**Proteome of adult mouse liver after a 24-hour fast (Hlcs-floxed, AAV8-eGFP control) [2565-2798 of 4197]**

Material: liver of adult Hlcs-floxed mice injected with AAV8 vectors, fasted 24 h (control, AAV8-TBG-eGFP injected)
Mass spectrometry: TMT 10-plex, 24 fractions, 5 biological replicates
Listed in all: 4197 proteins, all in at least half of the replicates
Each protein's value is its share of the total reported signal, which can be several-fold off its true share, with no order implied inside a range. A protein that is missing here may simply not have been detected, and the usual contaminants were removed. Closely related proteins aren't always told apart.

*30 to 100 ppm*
Id,Protein name
1810009N02Rik,acetylserotonin O-methyltransferase-like
Abhd12,Lysophosphatidylserine lipase ABHD12
Acp1,Low molecular weight phosphotyrosine protein phosphatase
Actr1a,Alpha-centractin
Adgre1,Adhesion G protein-coupled receptor E1
Adpgk,ADP-dependent glucokinase
Adprh,ADP-ribosylhydrolase ARH1
Afg1l,AFG1-like ATPase
Alkbh3,Alpha-ketoglutarate-dependent dioxygenase alkB homolog 3
Alyref,THO complex subunit 4
Anp32b,Acidic leucine-rich nuclear phosphoprotein 32 family member B
Apip,Methylthioribulose-1-phosphate dehydratase
Aspa,Aspartoacylase
Atg4b,Cysteine protease ATG4B
ATP8,ATP synthase F0 subunit 8 (mitochondrion)
Bag1,BAG family molecular chaperone regulator 1
Bcam,Basal cell adhesion molecule
Bdh2,3-hydroxybutyrate dehydrogenase type 2 isoform 1
Bsdc1,BSD domain-containing protein 1
C8g,Complement component C8 gamma chain
Ccdc50,coiled-coil domain-containing protein 50 isoform X3
Cd5l,CD5 antigen-like
Ciao3,Cytosolic iron-sulfur assembly component 3
Ckap4,Cytoskeleton-associated protein 4
Clptm1,Putative lipid scramblase CLPTM1
Cmpk2,"UMP-CMP kinase 2, mitochondrial"
Cops8,COP9 signalosome complex subunit 8
Coq7,"NADPH-dependent 3-demethoxyubiquinone 3-hydroxylase, mitochondrial"
Cpd,Carboxypeptidase D
Crp,C-reactive protein
Cyb5b,Cytochrome b5 type B
Cyp2c68,"cytochrome P450, family 2, subfamily c, polypeptide 68 precursor"
Cyp39a1,24-hydroxycholesterol 7-alpha-hydroxylase
Cyp4b1,Cytochrome P450 4B1
Daam1,Disheveled-associated activator of morphogenesis 1
Dazap1,DAZ-associated protein 1 isoform d
Dcn,Decorin
Dctn6,Dynactin subunit 6
Ddx42,ATP-dependent RNA helicase DDX42
Dhodh,"Dihydroorotate dehydrogenase (quinone), mitochondrial"
Dnajc7,dnaJ homolog subfamily C member 7 isoform X1
Dnase2,Deoxyribonuclease-2-alpha
Dtd1,D-aminoacyl-tRNA deacylase 1
Eef1e1,Eukaryotic translation elongation factor 1 epsilon-1
Eif2b2,Translation initiation factor eIF2B subunit beta
Ensa,Alpha-endosulfine
Erg28,Ergosterol biosynthetic protein 28 homolog
Etnk2,Ethanolamine kinase 2
F11r,Junctional adhesion molecule A
Fam98b,Protein FAM98B
Fgl1,Fibrinogen-like protein 1
Fhit,bis(5'-adenosyl)-triphosphatase isoform X1
Fmr1,synaptic functional regulator FMR1 isoform 1
Fxr1,RNA-binding protein FXR1
Gak,Cyclin-G-associated kinase
Gbp2,Guanylate-binding protein 2
Get3,ATPase GET3
Ggt5,Glutathione hydrolase 5 proenzyme
Glb1,Beta-galactosidase
Gltpd2,Glycolipid transfer protein domain-containing protein 2
Gm45927,uncharacterized protein LOC105943584 isoform 1
Gsk3b,glycogen synthase kinase-3 beta isoform 2
Gtf2e1,General transcription factor IIE subunit 1
Gtf2f1,General transcription factor IIF subunit 1
H3c2,Histone H3.2
Hikeshi,Protein Hikeshi
Hint3,Adenosine 5'-monophosphoramidase HINT3
Hip1r,Huntingtin-interacting protein 1-related protein
Hnrnpa1,heterogeneous nuclear ribonucleoprotein A1 isoform b
Hnrnpdl,heterogeneous nuclear ribonucleoprotein D-like isoform X1
Hpn,Serine protease hepsin
Htra2,"Serine protease HTRA2, mitochondrial"
Ifih1,Interferon-induced helicase C domain-containing protein 1
Igfbp2,Insulin-like growth factor-binding protein 2
Inpp5a,inositol polyphosphate-5-phosphatase A isoform c
Iqgap1,Ras GTPase-activating-like protein IQGAP1
Kgd4,Alpha-ketoglutarate dehydrogenase component 4
Kpna3,Importin subunit alpha-4
Lars2,"Probable leucine--tRNA ligase, mitochondrial"
Ldah,Lipid droplet-associated hydrolase
Ldlr,Low-density lipoprotein receptor
Lias,"Lipoyl synthase, mitochondrial"
Lnpep,Leucyl-cystinyl aminopeptidase
Lztfl1,Leucine zipper transcription factor-like protein 1
Maoa,Amine oxidase [flavin-containing] A
Map1lc3b,Microtubule-associated protein 1 light chain 3 beta
Mapkapk2,MAP kinase-activated protein kinase 2
Masp2,Mannan-binding lectin serine protease 2
Mib1,E3 ubiquitin-protein ligase MIB1
Mocs2,molybdopterin synthase sulfur carrier subunit isoform X1
Mphosph6,M-phase phosphoprotein 6
Mrpl17,Large ribosomal subunit protein bL17m
Mrps25,Small ribosomal subunit protein mS25
Mtm1,Myotubularin
Mtres1,Mitochondrial transcription rescue factor 1
Mup1,Major urinary protein 1
Myh10,myosin-10 isoform X1
Myh11,myosin-11 isoform X1
Myo6,unconventional myosin-VI isoform X1
Naalad2,N-acetylated-alpha-linked acidic dipeptidase 2 isoform a
Ncdn,Neurochondrin
Ncstn,Nicastrin
ND4,NADH dehydrogenase subunit 4 (mitochondrion)
Ndufb8,"NADH dehydrogenase [ubiquinone] 1 beta subcomplex subunit 8, mitochondrial"
Nmnat1,Nicotinamide/nicotinic acid mononucleotide adenylyltransferase 1
Nop16,Nucleolar protein 16
Npc1,NPC intracellular cholesterol transporter 1
Npl,N-acetylneuraminate lyase
NP_001365992.1,septin-10 isoform 3
Nsun2,RNA cytosine C(5)-methyltransferase NSUN2
Nudt8,Mitochondrial coenzyme A diphosphatase NUDT8
Ociad2,OCIA domain-containing protein 2
Oxa1l,Mitochondrial inner membrane protein OXA1L
P2rx4,P2X purinoceptor 4 isoform 1
Pcmtd1,Protein-L-isoaspartate O-methyltransferase domain-containing protein 1
Pex1,Peroxisomal ATPase PEX1
Pex19,Peroxisomal biogenesis factor 19
Pex7,Peroxisomal targeting signal 2 receptor
Pik3ap1,Phosphoinositide 3-kinase adapter protein 1
Pithd1,PITH domain-containing protein 1
Plcb3,"1-phosphatidylinositol 4,5-bisphosphate phosphodiesterase beta-3"
Pld3,5'-3' exonuclease PLD3
Ppie,Peptidyl-prolyl cis-trans isomerase E
Ppih,Peptidyl-prolyl cis-trans isomerase H
Ppox,Protoporphyrinogen oxidase
Ppp6r1,Serine/threonine-protein phosphatase 6 regulatory subunit 1
Prcp,Lysosomal Pro-X carboxypeptidase
Prpf8,Pre-mRNA-processing-splicing factor 8
Psme3ip1,PSME3-interacting protein
Ptprc,Receptor-type tyrosine-protein phosphatase C
Ptrh2,"Peptidyl-tRNA hydrolase 2, mitochondrial"
Pycard,Apoptosis-associated speck-like protein containing a CARD
Q3TQI7,Splicing factor C9orf78 homolog
Qki,KH domain-containing RNA-binding protein QKI
Rab21,Ras-related protein Rab-21
Rabgap1,Rab GTPase-activating protein 1
Rac2,Ras-related C3 botulinum toxin substrate 2
Rai14,Ankycorbin
Rap1a,Ras-related protein Rap-1A
Rap1b,Ras-related protein Rap-1b
Rbm17,Splicing factor 45
Rbm3,RNA-binding protein 3
Rbmxl1,"RNA binding motif protein, X-linked-like-1"
Rc3h1,Roquin-1
Rcc2,Protein RCC2
Rcn1,Reticulocalbin-1
Rdh16f2,cis-retinol/3alpha hydroxysterol short-chain dehydrogenase-like precursor
Rex1bd,Required for excision 1-B domain-containing protein
Rimoc1,RAB7A-interacting MON1-CCZ1 complex subunit 1
Rnaseh2b,Ribonuclease H2 subunit B
Rpa2,Replication protein A 32 kDa subunit
Rrm1,Ribonucleoside-diphosphate reductase large subunit
S100a6,Protein S100-A6
Sdc4,Syndecan-4
Sec11a,Signal peptidase complex catalytic subunit SEC11A
Selenow,Selenoprotein W
Skic3,Superkiller complex protein 3
Skic8,Superkiller complex protein 8
Slc16a10,Monocarboxylate transporter 10
Slc22a1,Solute carrier family 22 member 1
Slc26a1,sulfate anion transporter 1 isoform 1
Slc3a2,Amino acid transporter heavy chain SLC3A2
Slco1a4,Solute carrier organic anion transporter family member 1A4
Snapin,SNARE-associated protein Snapin
Snrpc,U1 small nuclear ribonucleoprotein C
Snx1,Sorting nexin-1
Snx7,sorting nexin-7 isoform 1
Sphk2,Sphingosine kinase 2
Sptbn1,"Spectrin beta chain, non-erythrocytic 1"
Sptbn2,"spectrin beta chain, non-erythrocytic 2"
Srp19,signal recognition particle 19 kDa protein
Srsf4,serine/arginine-rich splicing factor 4 isoform b
Stat3,Signal transducer and activator of transcription 3
Strbp,spermatid perinuclear RNA-binding protein isoform X1
Stub1,E3 ubiquitin-protein ligase CHIP
Tax1bp1,Tax1-binding protein 1 homolog
Thrsp,Thyroid hormone-inducible hepatic protein
Timm10,Mitochondrial import inner membrane translocase subunit Tim10
Tm9sf3,Transmembrane 9 superfamily member 3
Tmco1,Calcium load-activated calcium channel
Tmx3,Protein disulfide-isomerase TMX3
Tram1,Translocating chain-associated membrane protein 1
Trmt10c,tRNA methyltransferase 10 homolog C
Tspan31,Tetraspanin-31
Ttc28,Tetratricopeptide repeat protein 28
Ttll12,Tubulin--tyrosine ligase-like protein 12
Uba7,Ubiquitin-like modifier-activating enzyme 7
Ubac1,Ubiquitin-associated domain-containing protein 1
Ube2g1,Ubiquitin-conjugating enzyme E2 G1
Ube2i,SUMO-conjugating enzyme UBC9
Ube2l6,Ubiquitin/ISG15-conjugating enzyme E2 L6
Ufsp2,Ufm1-specific protease 2
Vamp7,Vesicle-associated membrane protein 7
Vim,Vimentin
Vps26b,Vacuolar protein sorting-associated protein 26B
Vps4a,Vacuolar protein sorting-associated protein 4A
Wdr11,WD repeat-containing protein 11
Wdr26,WD repeat-containing protein 26
Xpot,exportin-T
XP_006496844.1,capZ-interacting protein isoform X1
XP_006498256.2,pre-mRNA-processing factor 40 homolog A isoform X1
XP_006498378.1,kynurenine--oxoglutarate transaminase 1 isoform X1
XP_006501609.3,SH3 domain-containing protein 19 isoform X1
XP_006502410.1,lipopolysaccharide-responsive and beige-like anchor protein isoform X1
XP_006502877.1,importin subunit alpha-7 isoform X1
XP_006507126.1,DENN domain-containing protein 5B isoform X1
XP_006508573.1,solute carrier family 22 member 18 isoform X1
XP_006514928.2,tRNA pseudouridine synthase Pus10 isoform X1
XP_006515635.2,protein numb homolog isoform X1
XP_006517586.1,AP-3 complex subunit beta-1 isoform X1
XP_006521493.1,protein SCAF11 isoform X1
XP_006522455.1,protein mono-ADP-ribosyltransferase PARP14 isoform X1
XP_006523581.1,baculoviral IAP repeat-containing protein 6 isoform X1
XP_006524773.1,N-acetylmuramoyl-L-alanine amidase isoform X1
XP_006527821.1,biglycan isoform X1
XP_006529552.1,inositol hexakisphosphate and diphosphoinositol-pentakisphosphate kinase 2 isoform X1
XP_006534128.1,zinc phosphodiesterase ELAC protein 2 isoform X1
XP_006534752.1,guanylate binding protein 6 isoform X5
XP_006539354.1,pumilio homolog 1 isoform X1
XP_006541101.2,bifunctional polynucleotide phosphatase/kinase isoform X1
XP_011240705.1,interleukin enhancer-binding factor 3 isoform X1
XP_011245968.1,MICOS complex subunit Mic26 isoform X1
XP_011248302.1,acyl-coenzyme A amino acid N-acyltransferase 1 isoform X1
XP_011249082.1,apoptosis regulator BAX isoform X2
XP_030104299.1,tensin-2 isoform X1
XP_036008137.1,"NFU1 iron-sulfur cluster scaffold homolog, mitochondrial isoform X1"
XP_036009552.1,"NADH dehydrogenase [ubiquinone] iron-sulfur protein 6, mitochondrial-like"
XP_036015171.1,zinc finger CCCH domain-containing protein 7B isoform X1
XP_036016217.1,guanine nucleotide-binding protein-like 1 isoform X1
XP_036017764.1,translocon-associated protein subunit delta isoform X1
XP_036018584.1,golgin subfamily A member 1 isoform X1
Xrcc6,X-ray repair cross-complementing protein 6
Yme1l1,ATP-dependent zinc metalloprotease YME1L1
Zfyve1,Zinc finger FYVE domain-containing protein 1